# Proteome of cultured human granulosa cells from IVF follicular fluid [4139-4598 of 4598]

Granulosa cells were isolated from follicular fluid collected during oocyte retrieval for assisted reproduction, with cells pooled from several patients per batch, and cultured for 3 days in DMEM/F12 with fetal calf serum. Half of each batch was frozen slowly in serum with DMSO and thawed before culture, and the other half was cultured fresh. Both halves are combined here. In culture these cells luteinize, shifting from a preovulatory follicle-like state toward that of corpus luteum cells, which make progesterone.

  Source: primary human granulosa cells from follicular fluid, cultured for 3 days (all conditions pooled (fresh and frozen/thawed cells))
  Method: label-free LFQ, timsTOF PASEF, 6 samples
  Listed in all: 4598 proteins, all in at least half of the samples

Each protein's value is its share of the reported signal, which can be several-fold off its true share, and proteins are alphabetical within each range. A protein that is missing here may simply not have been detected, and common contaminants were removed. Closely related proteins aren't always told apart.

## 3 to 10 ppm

| gene | name |
| --- | --- |
| ABCB11 | Bile salt export pump |
| ABR | Active breakpoint cluster region-related protein |
| ADCY6 | Adenylate cyclase type 6 |
| ADGRL2 | Adhesion G protein-coupled receptor L2 |
| ADO | 2-aminoethanethiol dioxygenase |
| AGA | N(4)-(beta-N-acetylglucosaminyl)-L-asparaginase |
| AGO2 | Protein argonaute-2 |
| AKAP10 | A-kinase anchor protein 10, mitochondrial |
| AKAP11 | A-kinase anchor protein 11 |
| ALDH1A3 | Retinaldehyde dehydrogenase 3 |
| ALG3 | Dol-P-Man:Man(5)GlcNAc(2)-PP-Dol alpha-1,3-mannosyltransferase |
| AMDHD2 | N-acetylglucosamine-6-phosphate deacetylase |
| ANGEL1 | Protein angel homolog 1 |
| ANK1 | Ankyrin-1 |
| ANKRD13A | Ankyrin repeat domain-containing protein 13A |
| ANKZF1 | tRNA endonuclease ANKZF1 |
| ANXA3 | Annexin A3 |
| ANXA8L1/ANXA8 | Annexin A8-like protein 1 |
| APOBEC3F | DNA dC->dU-editing enzyme APOBEC-3F |
| APTX | Aprataxin |
| ARHGEF11 | Rho guanine nucleotide exchange factor 11 |
| ARHGEF12 | Rho guanine nucleotide exchange factor 12 |
| ARPP21 | cAMP-regulated phosphoprotein 21 |
| ASAP1 | Arf-GAP with SH3 domain, ANK repeat and PH domain-containing protein 1 |
| ATAD3B | ATPase family AAA domain-containing protein 3B |
| ATF7 | Cyclic AMP-dependent transcription factor ATF-7 |
| ATG101 | Autophagy-related protein 101 |
| ATP11C | Phospholipid-transporting ATPase IG |
| ATP2A3 | Sarcoplasmic/endoplasmic reticulum calcium ATPase 3 |
| ATP8A1 | Phospholipid-transporting ATPase IA |
| B4GALT3 | Beta-1,4-galactosyltransferase 3 |
| BCAS3 | BCAS3 microtubule associated cell migration factor |
| BET1L | BET1-like protein |
| BICD1 | Protein bicaudal D homolog 1 |
| BLOC1S1 | Biogenesis of lysosome-related organelles complex 1 subunit 1 |
| BLOC1S5 | Biogenesis of lysosome-related organelles complex 1 subunit 5 |
| BLTP3B | Bridge-like lipid transfer protein family member 3B |
| BMP2K | BMP-2-inducible protein kinase |
| BOD1 | Biorientation of chromosomes in cell division protein 1 |
| BRD3 | Bromodomain-containing protein 3 |
| C2orf49 | Ashwin |
| C3orf38 | Uncharacterized protein C3orf38 |
| C5orf22 | UPF0489 protein C5orf22 |
| C6orf89 | Bombesin receptor-activated protein C6orf89 |
| CAAP1 | Caspase activity and apoptosis inhibitor 1 |
| CACHD1 | VWFA and cache domain-containing protein 1 |
| CACTIN | Splicing factor Cactin |
| CAMK1 | Calcium/calmodulin-dependent protein kinase type 1 |
| CASP4 | Caspase-4 |
| CASP7 | Caspase-7 |
| CCDC88A | Girdin |
| CCDC97 | Coiled-coil domain-containing protein 97 |
| CCM2 | Cerebral cavernous malformations 2 protein |
| CCZ1/CCZ1B | Vacuolar fusion protein CCZ1 homolog |
| CDK16 | Cyclin-dependent kinase 16 |
| CDK7 | Cyclin-dependent kinase 7 |
| CDKN1A | Cyclin-dependent kinase inhibitor 1 |
| CEP170 | Centrosomal protein of 170 kDa |
| CHAC2 | Glutathione-specific gamma-glutamylcyclotransferase 2 |
| CHD1L | Chromodomain-helicase-DNA-binding protein 1-like |
| CIC | Protein capicua homolog |
| CIZ1 | Cip1-interacting zinc finger protein |
| CLN5 | Bis(monoacylglycero)phosphate synthase CLN5 |
| CNOT11 | CCR4-NOT transcription complex subunit 11 |
| CNST | Consortin |
| COA4 | Cytochrome c oxidase assembly factor 4 homolog, mitochondrial |
| COMMD7 | COMM domain-containing protein 7 |
| COX11 | Cytochrome c oxidase assembly protein COX11, mitochondrial |
| CRNKL1 | Crooked neck-like protein 1 |
| CSNK1E/CSNK1D | Casein kinase I isoform epsilon |
| CTH | Cystathionine gamma-lyase |
| CWC22 | Pre-mRNA-splicing factor CWC22 homolog |
| DCAKD | Dephospho-CoA kinase domain-containing protein |
| DDB2 | DNA damage-binding protein 2 |
| DDI2 | Protein DDI1 homolog 2 |
| DDX28 | Probable ATP-dependent RNA helicase DDX28 |
| DDX41 | Probable ATP-dependent RNA helicase DDX41 |
| DGUOK | Deoxyguanosine kinase, mitochondrial |
| DHRS9 | Dehydrogenase/reductase SDR family member 9 |
| DHX32 | Putative pre-mRNA-splicing factor ATP-dependent RNA helicase DHX32 |
| DHX38 | Pre-mRNA-splicing factor ATP-dependent RNA helicase PRP16 |
| DHX40 | Probable ATP-dependent RNA helicase DHX40 |
| DLGAP4 | Disks large-associated protein 4 |
| DOCK1 | Dedicator of cytokinesis protein 1 |
| DOHH | Deoxyhypusine hydroxylase |
| DPM2 | Dolichol phosphate-mannose biosynthesis regulatory protein |
| DUSP23 | Dual specificity protein phosphatase 23 |
| EHMT1 | Histone-lysine N-methyltransferase EHMT1 |
| EHMT2 | Histone-lysine N-methyltransferase EHMT2 |
| EIF4EBP1 | Eukaryotic translation initiation factor 4E-binding protein 1 |
| ELP2 | Elongator complex protein 2 |
| EMC10 | ER membrane protein complex subunit 10 |
| EPG5 | Ectopic P granules protein 5 homolog |
| ESF1 | ESF1 homolog |
| EXOSC6 | Exosome complex component MTR3 |
| EXOSC9 | Exosome complex component RRP45 |
| EYA3 | Protein phosphatase EYA3 |
| FAM118B | Protein FAM118B |
| FAM83H | Protein FAM83H |
| FAS | Tumor necrosis factor receptor superfamily member 6 |
| FBXO38 | F-box only protein 38 |
| FBXW11 | F-box/WD repeat-containing protein 11 |
| FLYWCH2 | FLYWCH family member 2 |
| FN3K | Fructosamine-3-kinase |
| FSTL1 | Follistatin-related protein 1 |
| FYTTD1 | UAP56-interacting factor |
| GALNT10 | Polypeptide N-acetylgalactosaminyltransferase 10 |
| GDPD1 | Lysophospholipase D GDPD1 |
| GLA | Alpha-galactosidase A |
| GLE1 | mRNA export factor GLE1 |
| GMIP | GEM-interacting protein |
| GPC4 | Glypican-4 |
| GPR108 | Protein GPR108 |
| GRK2 | Beta-adrenergic receptor kinase 1 |
| GTF3C2 | General transcription factor 3C polypeptide 2 |
| GTPBP3 | 5-taurinomethyluridine-[tRNA] synthase subunit GTPB3, mitochondrial |
| H0YIV9 | Glutamyl-tRNA(Gln) amidotransferase subunit C, mitochondrial |
| HABP4 | Intracellular hyaluronan-binding protein 4 |
| HEATR5A | HEAT repeat-containing protein 5A |
| HEMK2 | Methyltransferase HEMK2 |
| HLA-DRB1 | HLA class II histocompatibility antigen, DRB1 beta chain |
| HMGN3 | High mobility group nucleosome-binding domain-containing protein 3 |
| HPS5 | BLOC-2 complex member HPS5 |
| HYCC1 | Hyccin |
| IFT20 | Intraflagellar transport protein 20 homolog |
| INHBA | Inhibin beta A chain |
| INPP4A | Inositol polyphosphate-4-phosphatase type I A |
| IPO13 | Importin-13 |
| ISY1 | Pre-mRNA-splicing factor ISY1 homolog |
| ITGA11 | Integrin alpha-11 |
| ITGB2 | Integrin beta-2 |
| ITM2C | Integral membrane protein 2C |
| ITPR3 | Inositol 1,4,5-trisphosphate-gated calcium channel ITPR3 |
| KCTD9 | BTB/POZ domain-containing protein KCTD9 |
| KIF3A | Kinesin-like protein KIF3A |
| KTI12 | Protein KTI12 homolog |
| LAMTOR4 | Ragulator complex protein LAMTOR4 |
| LDHD | Probable D-lactate dehydrogenase, mitochondrial |
| LGALS8 | Galectin-8 |
| LLGL1 | Lethal(2) giant larvae protein homolog 1 |
| LMBRD2 | G-protein coupled receptor-associated protein LMBRD2 |
| LPIN1 | Phosphatidate phosphatase LPIN1 |
| LRCH3 | DISP complex protein LRCH3 |
| LRRFIP2 | Leucine-rich repeat flightless-interacting protein 2 |
| LUC7L | Putative RNA-binding protein Luc7-like 1 |
| MAGI1 | Membrane-associated guanylate kinase, WW and PDZ domain-containing protein 1 |
| MAP2K3 | Dual specificity mitogen-activated protein kinase kinase 3 |
| MAP3K7 | Mitogen-activated protein kinase kinase kinase 7 |
| MAPK7 | Mitogen-activated protein kinase 7 |
| MARK2 | Serine/threonine-protein kinase MARK2 |
| MCMBP | Mini-chromosome maintenance complex-binding protein |
| METTL3 | N(6)-adenosine-methyltransferase catalytic subunit METTL3 |
| MFSD4B | Sodium-dependent glucose transporter 1 |
| MFSD6 | Major facilitator superfamily domain-containing protein 6 |
| MGAT4B | Alpha-1,3-mannosyl-glycoprotein 4-beta-N-acetylglucosaminyltransferase B |
| MIF4GD | MIF4G domain-containing protein |
| MIGA1 | Mitoguardin 1 |
| MIOS | GATOR2 complex protein MIOS |
| MKI67 | Proliferation marker protein Ki-67 |
| MKLN1 | Muskelin |
| MORF4L2 | Mortality factor 4-like protein 2 |
| MRPL11 | Large ribosomal subunit protein uL11m |
| MRPL3 | Large ribosomal subunit protein uL3m |
| MRPS18A | Large ribosomal subunit protein mL66 |
| MTIF2 | Translation initiation factor IF-2, mitochondrial |
| MTMR1 | Phosphatidylinositol-3-phosphate phosphatase MTMR1 |
| MTMR12 | Myotubularin-related protein 12 |
| MTMR9 | Myotubularin-related protein 9 |
| MVB12A | Multivesicular body subunit 12A |
| MYH14 | Myosin-14 |
| MYO5A | Unconventional myosin-Va |
| NAA16 | N-alpha-acetyltransferase 16, NatA auxiliary subunit |
| NACC1 | Nucleus accumbens-associated protein 1 |
| NDUFB7 | NADH dehydrogenase [ubiquinone] 1 beta subcomplex subunit 7 |
| NEXN | Nexilin |
| NF2 | Merlin |
| NFXL1 | NF-X1-type zinc finger protein NFXL1 |
| NFYC | Nuclear transcription factor Y subunit gamma |
| NGLY1 | Peptide-N(4)-(N-acetyl-beta-glucosaminyl)asparagine amidase |
| NKTR | NK-tumor recognition protein |
| NMRAL1 | NmrA-like family domain-containing protein 1 |
| NOB1 | RNA-binding protein NOB1 |
| NOL10 | Nucleolar protein 10 |
| NR2C2AP | Nuclear receptor 2C2-associated protein |
| NR5A2/NR5A1 | Nuclear receptor subfamily 5 group A member 2 |
| NUDT1 | Oxidized purine nucleoside triphosphate hydrolase |
| ORC2 | Origin recognition complex subunit 2 |
| OTUD4 | OTU domain-containing protein 4 |
| PARD3 | Partitioning defective 3 homolog |
| PARD3B | Partitioning defective 3 homolog B |
| PARP12 | Protein mono-ADP-ribosyltransferase PARP12 |
| PATL1 | Protein PAT1 homolog 1 |
| PCIF1 | mRNA (2'-O-methyladenosine-N(6)-)-methyltransferase |
| PCM1 | Pericentriolar material 1 protein |
| PDE4DIP | Myomegalin |
| PDSS2 | All trans-polyprenyl-diphosphate synthase PDSS2 |
| PEAK1 | Inactive tyrosine-protein kinase PEAK1 |
| PEX1 | Peroxisomal ATPase PEX1 |
| PEX13 | Peroxisomal membrane protein PEX13 |
| PEX16 | Peroxisomal membrane protein PEX16 |
| PGGT1B | Geranylgeranyl transferase type-1 subunit beta |
| PGPEP1 | Pyroglutamyl-peptidase 1 |
| PHKA2 | Phosphorylase b kinase regulatory subunit alpha, liver isoform |
| PHKB | Phosphorylase b kinase regulatory subunit beta |
| PIK3C3 | Phosphatidylinositol 3-kinase catalytic subunit type 3 |
| PIKFYVE | 1-phosphatidylinositol 3-phosphate 5-kinase |
| PIP4P1 | Type 1 phosphatidylinositol 4,5-bisphosphate 4-phosphatase |
| PITPNM1 | Membrane-associated phosphatidylinositol transfer protein 1 |
| PKN2 | Serine/threonine-protein kinase N2 |
| PKP3 | Plakophilin-3 |
| PLCXD3 | PI-PLC X domain-containing protein 3 |
| PLPP1 | Phospholipid phosphatase 1 |
| PLSCR1 | Phospholipid scramblase 1 |
| PNPLA8 | Calcium-independent phospholipase A2-gamma |
| POLDIP3 | Polymerase delta-interacting protein 3 |
| POLR2M | DNA-directed RNA polymerase II subunit GRINL1A, isoforms 4/5 |
| POLR3C | DNA-directed RNA polymerase III subunit RPC3 |
| POLR3E | DNA-directed RNA polymerase III subunit RPC5 |
| POM121C | Nuclear envelope pore membrane protein POM 121C |
| PPAT | Amidophosphoribosyltransferase |
| PPP4R3B | Serine/threonine-protein phosphatase 4 regulatory subunit 3B |
| PQBP1 | Polyglutamine-binding protein 1 |
| PRKD1 | Serine/threonine-protein kinase D1 |
| PSMG4 | Proteasome assembly chaperone 4 |
| PTGIS | Prostacyclin synthase |
| PTGR3 | Prostaglandin reductase 3 |
| PTPMT1 | Phosphatidylglycerophosphatase and protein-tyrosine phosphatase 1 |
| PTPN9 | Tyrosine-protein phosphatase non-receptor type 9 |
| PTPRE | Receptor-type tyrosine-protein phosphatase epsilon |
| PTS | 6-pyruvoyl tetrahydrobiopterin synthase |
| PUM1 | Pumilio homolog 1 |
| PXDN | Peroxidasin homolog |
| QKI | KH domain-containing RNA-binding protein QKI |
| RABGGTB | Geranylgeranyl transferase type-2 subunit beta |
| RAF1 | RAF proto-oncogene serine/threonine-protein kinase |
| RAP1A | Ras-related protein Rap-1A |
| RASAL1 | RasGAP-activating-like protein 1 |
| RBFOX2 | RNA binding protein fox-1 homolog 2 |
| RBM19 | Probable RNA-binding protein 19 |
| RELA | Transcription factor p65 |
| RGN | Regucalcin |
| RIPK1 | Receptor-interacting serine/threonine-protein kinase 1 |
| RMND1 | Required for meiotic nuclear division protein 1 homolog |
| RNASEL | 2-5A-dependent ribonuclease |
| RNF114 | E3 ubiquitin-protein ligase RNF114 |
| RNF126 | E3 ubiquitin-protein ligase RNF126 |
| RNF214 | RING finger protein 214 |
| RNF7 | RING-box protein 2 |
| RPAP1 | RNA polymerase II-associated protein 1 |
| RPS6KA1 | Ribosomal protein S6 kinase alpha-1 |
| RRAGA/RRAGB | Ras-related GTP-binding protein A |
| RREB1 | Ras-responsive element-binding protein 1 |
| RRP7A/RRP7BP | Ribosomal RNA-processing protein 7 homolog A |
| SAT2 | Thialysine N-epsilon-acetyltransferase |
| SELENBP1 | Methanethiol oxidase |
| SERAC1 | Protein SERAC1 |
| SETD7 | Histone-lysine N-methyltransferase SETD7 |
| SHFL | Shiftless antiviral inhibitor of ribosomal frameshifting protein |
| SHKBP1/KCTD3 | SH3KBP1-binding protein 1 |
| SIK3 | Serine/threonine-protein kinase SIK3 |
| SLC25A25 | Mitochondrial adenyl nucleotide antiporter SLC25A25 |
| SLC2A3/SLC2A14 | Solute carrier family 2, facilitated glucose transporter member 3 |
| SLC31A1 | High affinity copper uptake protein 1 |
| SLC35B1 | Solute carrier family 35 member B1 |
| SLC9A6 | Sodium/hydrogen exchanger 6 |
| SLITRK4 | SLIT and NTRK-like protein 4 |
| SMAD4 | Mothers against decapentaplegic homolog 4 |
| SMARCD3 | SWI/SNF-related matrix-associated actin-dependent regulator of chromatin subfamily D member 3 |
| SMG8 | Nonsense-mediated mRNA decay factor SMG8 |
| SMN1 | Survival motor neuron protein |
| SNAP29 | Synaptosomal-associated protein 29 |
| SNF8 | Vacuolar-sorting protein SNF8 |
| SNX24 | Sorting nexin-24 |
| SPCS3 | Signal peptidase complex subunit 3 |
| SPHKAP | A-kinase anchor protein SPHKAP |
| SPTB | Spectrin beta chain, erythrocytic |
| SPTBN2 | Spectrin beta chain, non-erythrocytic 2 |
| SRA1 | Steroid receptor RNA activator 1 |
| STARD7 | StAR-related lipid transfer protein 7, mitochondrial |
| STMN1 | Stathmin |
| STX10 | Syntaxin-10 |
| STX3 | Syntaxin-3 |
| SULF2 | Extracellular sulfatase Sulf-2 |
| SULT2B1 | Sulfotransferase 2B1 |
| SUMF1 | Formylglycine-generating enzyme |
| SUPT7L | STAGA complex 65 subunit gamma |
| SYNM | Synemin |
| TANK | TRAF family member-associated NF-kappa-B activator |
| TAOK2 | Serine/threonine-protein kinase TAO2 |
| TARBP2 | RISC-loading complex subunit TARBP2 |
| TBC1D20 | TBC1 domain family member 20 |
| TBC1D8B | TBC1 domain family member 8B |
| TBCEL | Tubulin-specific chaperone cofactor E-like protein |
| TENM3 | Teneurin-3 |
| THTPA | Thiamine-triphosphatase |
| TIMM21 | Mitochondrial import inner membrane translocase subunit Tim21 |
| TJAP1 | Tight junction-associated protein 1 |
| TLE3 | Transducin-like enhancer protein 3 |
| TLR3 | Toll-like receptor 3 |
| TMCO3 | Transmembrane and coiled-coil domain-containing protein 3 |
| TMED8 | Protein TMED8 |
| TMEM200A | Transmembrane protein 200A |
| TNIK | TRAF2 and NCK-interacting protein kinase |
| TP53BP2 | Apoptosis-stimulating of p53 protein 2 |
| TPMT | Thiopurine S-methyltransferase |
| TRAPPC2B/TRAPPC2 | Trafficking protein particle complex subunit 2B |
| TRIM26 | Tripartite motif-containing protein 26 |
| TRIM33 | E3 ubiquitin-protein ligase TRIM33 |
| TRIM5 | Tripartite motif-containing protein 5 |
| TRIQK | Triple QxxK/R motif-containing protein |
| TRMT1 | tRNA (guanine(26)-N(2))-dimethyltransferase |
| TRMT11 | tRNA (guanine(10)-N(2))-methyltransferase TRMT11 |
| TRMT5 | tRNA (guanine(37)-N(1))-methyltransferase |
| TRMU | Mitochondrial tRNA-specific 2-thiouridylase 1 |
| TSPAN6 | Tetraspanin-6 |
| TTC39C | Tetratricopeptide repeat protein 39C |
| UBE2H | Ubiquitin-conjugating enzyme E2 H |
| UBP1 | Upstream-binding protein 1 |
| UBXN8 | UBX domain-containing protein 8 |
| UNC93B1 | Protein unc-93 homolog B1 |
| URGCP | Up-regulator of cell proliferation |
| USP32 | Ubiquitin carboxyl-terminal hydrolase 32 |
| USP33 | Ubiquitin carboxyl-terminal hydrolase 33 |
| USP35 | Ubiquitin carboxyl-terminal hydrolase 35 |
| VAMP4 | Vesicle-associated membrane protein 4 |
| VCAN | Versican core protein |
| VKORC1 | Vitamin K epoxide reductase complex subunit 1 |
| VPS25 | Vacuolar protein-sorting-associated protein 25 |
| VPS39 | Vam6/Vps39-like protein |
| VRK1 | Serine/threonine-protein kinase VRK1 |
| WBP2 | WW domain-binding protein 2 |
| WDR33 | pre-mRNA 3' end processing protein WDR33 |
| WDR37 | WD repeat-containing protein 37 |
| WDR46 | WD repeat-containing protein 46 |
| WDR6 | tRNA (34-2'-O)-methyltransferase regulator WDR6 |
| WDR89 | WD repeat-containing protein 89 |
| WDR91 | WD repeat-containing protein 91 |
| WRAP53 | Telomerase Cajal body protein 1 |
| XPO4 | Exportin-4 |
| XRN1 | 5'-3' exoribonuclease 1 |
| YTHDC1 | YTH domain-containing protein 1 |
| YTHDC2 | 3'-5' RNA helicase YTHDC2 |
| YTHDF1 | YTH domain-containing family protein 1 |
| ZC3H13 | Zinc finger CCCH domain-containing protein 13 |
| ZCCHC8 | Zinc finger CCHC domain-containing protein 8 |
| ZEB2 | Zinc finger E-box-binding homeobox 2 |
| ZFAND5 | AN1-type zinc finger protein 5 |
| ZFTRAF1 | Zinc finger TRAF-type-containing protein 1 |
| ZNF451 | E3 SUMO-protein ligase ZNF451 |
| ZNF622 | Cytoplasmic 60S subunit biogenesis factor ZNF622 |
| ZNRD2 | Protein ZNRD2 |

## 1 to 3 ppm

| gene | description |
| --- | --- |
| ABCB10 | ATP-binding cassette sub-family B member 10, mitochondrial |
| ACAD10 | Acyl-CoA dehydrogenase family member 10 |
| AFG2A | ATPase family gene 2 protein homolog A |
| AKAP1 | A-kinase anchor protein 1, mitochondrial |
| AKAP5 | A-kinase anchor protein 5 |
| AKT1S1 | Proline-rich AKT1 substrate 1 |
| ALDH3B1 | Aldehyde dehydrogenase family 3 member B1 |
| APOD | Apolipoprotein D |
| APOL1 | Apolipoprotein L1 |
| ARHGAP42 | Rho GTPase-activating protein 42 |
| ARHGEF2 | Rho guanine nucleotide exchange factor 2 |
| ARMC6 | Armadillo repeat-containing protein 6 |
| ARNT | Aryl hydrocarbon receptor nuclear translocator |
| ATL1 | Atlastin-1 |
| ATP7A | Copper-transporting ATPase 1 |
| BLTP1 | Bridge-like lipid transfer protein family member 1 |
| C1orf198 | Uncharacterized protein C1orf198 |
| C1RL | Complement C1r subcomponent-like protein |
| CAMSAP1 | Calmodulin-regulated spectrin-associated protein 1 |
| CAND2 | Cullin-associated NEDD8-dissociated protein 2 |
| CBL | E3 ubiquitin-protein ligase CBL |
| CCNT2 | Cyclin-T2 |
| CCS | Copper chaperone for superoxide dismutase |
| CDC42BPA | Serine/threonine-protein kinase MRCK alpha |
| CHD2 | Chromodomain-helicase-DNA-binding protein 2 |
| CLDND1 | Claudin domain-containing protein 1 |
| CORO1A | Coronin-1A |
| CXADR | Coxsackievirus and adenovirus receptor |
| DNAJB6 | DnaJ homolog subfamily B member 6 |
| DOCK8 | Dedicator of cytokinesis protein 8 |
| EHBP1 | EH domain-binding protein 1 |
| ENDOU | Uridylate-specific endoribonuclease |
| FAM120C | Constitutive coactivator of PPAR-gamma-like protein 2 |
| FAM210B | Protein FAM210B, mitochondrial |
| FAM25G/FAM25C/FAM25A | Protein FAM25G |
| GCAT | 2-amino-3-ketobutyrate coenzyme A ligase, mitochondrial |
| GPSM1 | G-protein-signaling modulator 1 |
| GSKIP | GSK3B-interacting protein |
| HECTD4 | Probable E3 ubiquitin-protein ligase HECTD4 |
| HIP1R | Huntingtin-interacting protein 1-related protein |
| HTRA3 | Serine protease HTRA3 |
| ICAM1 | Intercellular adhesion molecule 1 |
| IL18 | Interleukin-18 |
| IL1RN | Interleukin-1 receptor antagonist protein |
| INTS7 | Integrator complex subunit 7 |
| INTS9 | Integrator complex subunit 9 |
| IRS1 | Insulin receptor substrate 1 |
| KIF7 | Kinesin-like protein KIF7 |
| LENG8 | Leukocyte receptor cluster member 8 |
| MCU | Calcium uniporter protein, mitochondrial |
| MIEF2 | Mitochondrial dynamics protein MID49 |
| MRPL55 | Large ribosomal subunit protein mL55 |
| MYD88 | Myeloid differentiation primary response protein MyD88 |
| NDUFB3 | NADH dehydrogenase [ubiquinone] 1 beta subcomplex subunit 3 |
| NECAP1 | Adaptin ear-binding coat-associated protein 1 |
| NEDD4 | E3 ubiquitin-protein ligase NEDD4 |
| PAG1 | Phosphoprotein associated with glycosphingolipid-enriched microdomains 1 |
| PARN | Poly(A)-specific ribonuclease PARN |
| PCNT | Pericentrin |
| PDE6D | Retinal rod rhodopsin-sensitive cGMP 3',5'-cyclic phosphodiesterase subunit delta |
| PDZRN3 | E3 ubiquitin-protein ligase PDZRN3 |
| PFDN2 | Prefoldin subunit 2 |
| PISD | Phosphatidylserine decarboxylase proenzyme, mitochondrial |
| POLR3H | DNA-directed RNA polymerase III subunit RPC8 |
| PPP1R14C | Protein phosphatase 1 regulatory subunit 14C |
| PRNP | Major prion protein |
| PRPF39 | Pre-mRNA-processing factor 39 |
| PRTFDC1 | Phosphoribosyltransferase domain-containing protein 1 |
| PTPN14/PTPN21 | Tyrosine-protein phosphatase non-receptor type 14 |
| PXYLP1 | 2-phosphoxylose phosphatase 1 |
| RAB12 | Ras-related protein Rab-12 |
| RCOR3 | REST corepressor 3 |
| RNF121 | E3 ubiquitin ligase RNF121 |
| RSBN1 | Lysine-specific demethylase 9 |
| SGCD | Delta-sarcoglycan |
| SHROOM2 | Protein Shroom2 |
| SLC25A51 | Mitochondrial nicotinamide adenine dinucleotide transporter SLC25A51 |
| SMC4 | Structural maintenance of chromosomes protein 4 |
| SMG7 | Nonsense-mediated mRNA decay factor SMG7 |
| ST7 | Suppressor of tumorigenicity 7 protein |
| STAU2 | Double-stranded RNA-binding protein Staufen homolog 2 |
| STX17 | Syntaxin-17 |
| TAOK3 | Serine/threonine-protein kinase TAO3 |
| TATDN1 | Deoxyribonuclease TATDN1 |
| THADA | tRNA (32-2'-O)-methyltransferase regulator THADA |
| TMPRSS11D | Transmembrane protease serine 11D |
| TP53RK | EKC/KEOPS complex subunit TP53RK |
| TPST2 | Protein-tyrosine sulfotransferase 2 |
| TRAPPC10 | Trafficking protein particle complex subunit 10 |
| TRIM2 | Tripartite motif-containing protein 2 |
| TRIM21 | E3 ubiquitin-protein ligase TRIM21 |
| TTC17 | Tetratricopeptide repeat protein 17 |
| TTC5 | Tetratricopeptide repeat protein 5 |
| UBAC1 | Ubiquitin-associated domain-containing protein 1 |
| URI1 | Unconventional prefoldin RPB5 interactor 1 |
| USP25 | Ubiquitin carboxyl-terminal hydrolase 25 |
| USP40 | Ubiquitin carboxyl-terminal hydrolase 40 |
| VPS36 | Vacuolar protein-sorting-associated protein 36 |
| XPO6 | Exportin-6 |
| ZBTB20 | Zinc finger and BTB domain-containing protein 20 |
| ZMAT2 | Zinc finger matrin-type protein 2 |
| ZMYND8 | MYND-type zinc finger-containing chromatin reader ZMYND8 |

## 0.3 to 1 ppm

| gene | protein name |
| --- | --- |
| AXL | Tyrosine-protein kinase receptor UFO |
| CMTM7 | CKLF-like MARVEL transmembrane domain-containing protein 7 |
| EDF1 | Endothelial differentiation-related factor 1 |
| HDAC3 | Histone deacetylase 3 |
| NCAPG | Condensin complex subunit 3 |
| SCAF1 | Splicing factor, arginine/serine-rich 19 |
| USP6NL | USP6 N-terminal-like protein |